**Pex3, Peroxisomal biogenesis factor 3 in Mus musculus**

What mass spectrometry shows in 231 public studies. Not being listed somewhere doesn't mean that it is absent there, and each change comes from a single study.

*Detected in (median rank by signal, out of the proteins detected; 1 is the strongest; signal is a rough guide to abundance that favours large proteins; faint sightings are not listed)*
  adipose tissue | no. 1200 of 6500 (1 study)
  gonadal adipose tissue | no. 1300 of 6400 (1 study)
  gonadal white adipocytes | no. 1700 of 7600 (1 study)
  epididymal white adipose tissue | no. 1900 of 6200 (3 studies, 1600 to 1900)
  hepatocytes | no. 1800 of 5300 (4 studies, 1000 to 2300)
  small intestine epithelium | no. 1800 of 4900 (1 study)
  MII oocytes | no. 2000 of 5200 (2 studies, 1700 to 2300)
  subcutaneous adipose tissue | no. 2600 of 8700 (1 study)
  Th17 cells | no. 2200 of 6000 (1 study)
  GT1-7 cells | no. 1700 of 3700 (1 study)
  spermatocytes | no. 2400 of 7000 (1 study)
  visceral adipose tissue | no. 2800 of 8700 (1 study)
  spermatogonia | no. 2600 of 7300 (1 study)
  Neuro-2a cells | no. 2700 of 7200 (2 studies, 1600 to 3700)
  mIMCD3 cells | no. 2400 of 5400 (1 study)
  blood myeloid cells | no. 2500 of 6000 (1 study)
  Y1 cells | no. 1900 of 3400 (1 study)
  C2C12 cells | no. 2800 of 7200 (1 study)
  liver | no. 2400 of 5200 (69 studies, middle half 2000 to 2900)
  full-grown oocytes | no. 2100 of 3800 (2 studies, 1800 to 2300)
  subcutaneous white adipose tissue | no. 2700 of 6100 (3 studies, 1400 to 2800)
  late 1-cell embryo | no. 2500 of 5200 (2 studies, 2400 to 2600)
  liver-recruited macrophages | no. 2300 of 4600 (1 study)
  blood progenitor cells | no. 3200 of 8300 (1 study)
  round spermatids | no. 2800 of 6100 (2 studies, 2800 to 2900)
  stomach | no. 3100 of 7400 (2 studies, 3000 to 3200)
  NSC-34 cells | no. 2900 of 6300 (1 study)
  spinal cord neural stem cells | no. 2700 of 5400 (1 study)
  primary hepatocytes | no. 2600 of 4900 (2 studies, 2600 to 2700)
  mini-oocytes | no. 3000 of 6000 (1 study)
  colon epithelial cells | no. 3300 of 7300 (2 studies, 2700 to 3800)
  left ventricle | no. 2700 of 5100 (2 studies, 2100 to 3400)
  cardiomyocytes | no. 2900 of 5800 (2 studies, 2900 to 3000)
  fibroblasts | no. 3200 of 6400 (2 studies, 3100 to 3300)
  BV-2 cells | no. 3200 of 6200 (3 studies, 280 to 3500)
  osteoclasts | no. 2400 of 3400 (1 study)
  testis | no. 3200 of 6200 (4 studies, 2700 to 3900)
  brown adipose tissue | no. 3200 of 6000 (5 studies, 1900 to 4100)
  intestinal epithelial cells | no. 3600 of 7300 (1 study)
  late 2-cell embryo | no. 3100 of 5200 (2 studies, 2700 to 3400)
  B16 cells | no. 3300 of 5600 (1 study)
  splenic red pulp macrophages | no. 3500 of 6400 (1 study)
  large intestine | no. 3800 of 7300 (1 study)
  dorsal root ganglion | no. 4000 of 7900 (3 studies, 3100 to 4500)
  B cells | no. 3800 of 7000 (2 studies, 3200 to 4300)
  spinal cord macrophages | no. 4200 of 8400 (1 study)
  kidney | no. 3600 of 6200 (10 studies, middle half 2800 to 4200)
  retina | no. 3600 of 6000 (2 studies, 2900 to 4200)
  CD8+ T cells | no. 3800 of 6800 (9 studies, middle half 3700 to 4500)
  intestinal organoids | no. 3400 of 5300 (2 studies, 3000 to 3800)
  spinal cord stem cell cultures | no. 3300 of 4900 (1 study)
  thymus | no. 4200 of 7900 (2 studies, 3100 to 5300)
  heart | no. 3200 of 4600 (5 studies, 2800 to 5000)
  diaphragm | no. 3700 of 6100 (1 study)
  N9 microglia | no. 3800 of 6300 (1 study)
  brain endothelial cells | no. 3600 of 5500 (1 study)
  Hepa 1-6 cells | no. 4200 of 7800 (1 study)
  right ventricle | no. 3400 of 5100 (1 study)
  MEF cells | no. 3500 of 5100 (1 study)
  mast cells | no. 3900 of 6600 (1 study)
  embryonic fibroblasts | no. 4000 of 6800 (10 studies, middle half 2900 to 4500)
  small intestine | no. 3500 of 5200 (1 study)
  microglia | no. 4100 of 7200 (4 studies, 3900 to 6300)
  IMG microglial cells | no. 4400 of 8100 (1 study)
  sciatic nerve | no. 4100 of 7100 (2 studies, 4000 to 4300)
  hippocampal neurons | no. 4400 of 8000 (1 study)
  cancer-associated fibroblasts | no. 3600 of 5500 (1 study)
  neocortex | no. 3500 of 5100 (1 study)
  brain | no. 4000 of 6500 (4 studies, 2400 to 6500)
  jejunum | no. 4300 of 7600 (2 studies, 3000 to 5700)
  primary neurons | no. 4800 of 9200 (1 study)
  ML-1 cells | no. 4200 of 7000 (1 study)
  pancreatic islets | no. 4600 of 8400 (3 studies, 3400 to 4900)
  activated B cells | no. 4400 of 7800 (2 studies, 4200 to 4600)
  CD4+ T cells | no. 4300 of 7200 (4 studies, 3400 to 4700)
  preosteoclasts | no. 3800 of 5600 (1 study)
  kidney tubules | no. 4200 of 6600 (1 study)
  colon epithelium (Mus musculus with Citrobacter rodentium) | no. 4100 of 6300 (1 study)
  B16-F10 cells | no. 4400 of 7400 (1 study)
  ovary | no. 4600 of 7900 (1 study)
  T cells | no. 4300 of 6800 (2 studies, 4100 to 4500)
  MIN6 cells | no. 4800 of 8300 (1 study)
  glomerulus | no. 4500 of 7200 (2 studies, 4100 to 5000)
  lung | no. 4900 of 8200 (6 studies, 2700 to 5800)
  astrocytes | no. 4300 of 6200 (1 study)
  embryonic stem cells | no. 4500 of 6800 (9 studies, middle half 3000 to 4600)
  Th2 cells | no. 4600 of 7100 (1 study)
  cytotoxic T cells | no. 4500 of 6800 (2 studies, 4500 to 4600)
  spleen | no. 5100 of 8600 (3 studies, 4500 to 6100)
  cortical astrocytes | no. 4500 of 6500 (1 study)
  hippocampus | no. 4700 of 7200 (4 studies, 3500 to 5100)
  cortex | no. 4600 of 6700 (1 study)
  liver sinusoidal endothelial cells | no. 4500 of 6500 (1 study)
  podocytes | no. 4800 of 7400 (1 study)
  colon | no. 5300 of 8800 (3 studies, 4300 to 5400)
  intestine | no. 5100 of 8000 (1 study)
  cortical neurons | no. 4900 of 7300 (2 studies, 3900 to 5900)
  lymph node T cells | no. 4900 of 7000 (1 study)
  thoracic aorta | no. 5400 of 7900 (1 study)
  glomeruli | no. 6500 of 9700 (1 study)

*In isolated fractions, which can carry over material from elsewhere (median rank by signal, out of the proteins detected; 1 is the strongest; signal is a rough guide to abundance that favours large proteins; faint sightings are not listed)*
  liver, mitochondria | no. 630 of 2400 (3 studies, 230 to 660)
  inferior colliculus, synaptosome-enriched P2 fraction | no. 1100 of 4700 (1 study)
  GT1-7 cells, light organelle pellet | no. 980 of 3500 (1 study)

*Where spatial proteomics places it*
  peroxisome | E14TG2a cells

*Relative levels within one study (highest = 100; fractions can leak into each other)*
  MII oocytes 100, late 1-cell embryo 91, 4-cell embryo 62, morula 59, down to blastocyst 47
  BV-2 cells 100, microglia 49, cultured microglia 11
  liver 100, kidney 72, brain 39
  gonadal adipose tissue 100, subcutaneous white adipose tissue 81, kidney 37, liver 35, down to lung 13

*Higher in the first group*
  LPS + IL-4 stimulation vs naive — primary B cells from mouse lymph nodes, activated in culture — 2.9× (n=3)
  Emc3 knockout vs floxed control — brown adipose tissue of mice — 2.2× (n=3)
  CD3/CD28 stimulation for 48 h vs not stimulated, Foxk1 knockout — CD8+ T cells from wild-type mice — 1.5× (n=4)
  wild-type C. rodentium-attached cells (6 dpi) vs uninfected — EpCAM+ colonic epithelial cells sorted from distal colon of C57BL/6 mice — 1.4× (n=3)
  CRM12 C. rodentium-attached cells (6 dpi) vs uninfected — EpCAM+ colonic epithelial cells sorted from distal colon of C57BL/6 mice — 1.5× (n=3)
  wild-type Citrobacter rodentium infection vs uninfected — intestinal epithelial cells isolated from the colon of mice — 1.3× (n=2)
  differentiated enterocyte-like state (Wnt inhibition with IWP-2) vs crypt-like state (Wnt stimulation with CHIR99021) — mini-gut organoids grown from mouse Lgr5+ intestinal stem cells in Matrigel — 1.8× (n=3)
  differentiated (Wnt inhibition, IWP-2) vs crypt-like (Wnt stimulation, CHIR99021) — mini-gut organoids grown in Matrigel from mouse Lgr5+ intestinal stem cells — 1.8× (n=3)
  4 weeks vs 1 week of age — kidney of C57BL/6J mice — 1.6× (n=10)
  lanifibranor (30 mg/kg, 21 days) vs vehicle — liver of female Lal-/- (lysosomal acid lipase-deficient) mice — 2.3× (n=4)
  high-fat diet vs low-fat diet — liver of mice — 1.6× (n=5)
  postnatal day 5 vs day 2 — oocytes isolated from mouse ovaries — 2.1× (n=6)
  zygotene vs leptotene spermatocytes — sorted male germ cells from mouse testis — 1.7× (n=3)
  cold (5 °C) vs thermoneutral (30 °C), 3 weeks — subcutaneous white adipose tissue of male C57BL/6J mice — 1.7× (n=5)

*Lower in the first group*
  activated vs naive — primary B cells from mouse lymph nodes — 1.5× (n=3)
  blastocyst vs full-grown oocyte — blastocysts from C57BL/6J female x PWK/PhJ male mice, cultured in vitro from 8-cell embryos vs full-grown oocytes of C57BL/6J female mice — 1.7× (n=2)
  72 h of epiblast-like cell induction vs untreated — mouse embryonic stem cells (E14TG2a) differentiated towards epiblast-like cells — 2.8× (n=4)
  120 h vs 0 h — mouse embryonic stem cell-derived gastruloids — quantified only in 0 h (n=3)
  Rbm20 P635L knock-in vs wild type — NP-40 soluble fraction of left ventricles of 14-17 week old mice — 1.4× (n=6)
  Pam3CSK4 priming then transfected Kdo2-lipid A vs untreated — immortalized bone-marrow-derived macrophages from mice — quantified only in Untreated (n=3)
  LPS (6 h) vs untreated — immortalized mouse macrophages (wild type) — 2× (n=3)
  LPS (24 h) vs untreated — immortalized mouse macrophages (wild type) — 3× (n=3)
  LPS (24 h) vs untreated, in MARCKS knockout cells — immortalized mouse macrophages with CRISPR MARCKS knockout — 2.4× (n=3)
  unilateral ureteral obstruction vs sham operation — kidney of adult mice — 3.5× (n=5)
  late 2-cell embryo vs late 1-cell embryo — mouse oocytes and preimplantation embryos — 1.8× (n=3)
  DEN-induced tumor vs saline-treated liver — mitochondria isolated from liver of adult C3H/HeJ mice — 2.1× (n=8)
  4F mini-oocytes (day 21) vs in vivo fully grown oocytes — oocyte-like cells (mini-oocytes) induced in culture from mouse embryonic stem cells vs fully grown oocytes collected from ovaries of mice — 2.2× (n=3)
  8F mini-oocytes (day 21) vs in vivo fully grown oocytes — oocyte-like cells (mini-oocytes) induced in culture from mouse embryonic stem cells vs fully grown oocytes collected from ovaries of mice — 1.6× (n=3)
  14-week-old vs 4-week-old females — paw skin (dermis and epidermis) of C57BL/6J mice — 1.5× (n=4)
  Pkp2 conditional knockout vs control — right ventricle of mice — 1.4× (n=5)
  dietary restriction vs ad libitum feeding — small intestinal crypts of young mice — 1.6× (n=4)
  Mov10l1 conditional knockout vs littermate control — testes of adult mice — 2.1× (n=5)

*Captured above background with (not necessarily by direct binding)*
  10 µM sterculic acid vs vehicle, no LPS — streptavidin pull-downs of biotin-tetrazine clicked proteins from mouse DC2.4 dendritic cells — 2.4× (n=3)
  10 µM sterculic acid vs vehicle, both after 100 ng/mL LPS for 24 h — streptavidin pull-downs of biotin-tetrazine clicked proteins from mouse DC2.4 dendritic cells — 2.2× (n=3)

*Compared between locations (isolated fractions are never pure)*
  kidney vs brain — Mus musculus — 1.8× higher (n=2)
  kidney vs liver, ZT4 — Mus musculus nuclear extract — 2.4× lower (n=3)
  lobule layer 8 vs lobule layer 1 — hepatocytes sorted by CD73 and E-cadherin from mouse liver — 2× lower (n=5)
  liver vs brain — Mus musculus — 2.6× higher (n=2)
  exosomes vs parental cell lysate — Mus musculus T-cell blasts — 3.5× higher (n=3)

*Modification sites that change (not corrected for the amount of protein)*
  S221 phosphorylation (Q9QXY9): HBSS starvation (1 h) vs fed DMEM, in ULK1-re-expressing cells — ULK1/ULK2 double knockout mouse embryonic fibroblasts — 1.8× higher (n=5)
  S221 phosphorylation (Q9QXY9): human ULK1 re-expression vs vector control, both starved in HBSS — ULK1/ULK2 double knockout mouse embryonic fibroblasts — 24× higher (n=5)
  S222 phosphorylation (Q9QXY9): HBSS starvation (1 h) vs fed DMEM, in ULK1-re-expressing cells — ULK1/ULK2 double knockout mouse embryonic fibroblasts — 1.8× higher (n=5)
  S222 phosphorylation (Q9QXY9): human ULK1 re-expression vs vector control, both starved in HBSS — ULK1/ULK2 double knockout mouse embryonic fibroblasts — 18× higher (n=5)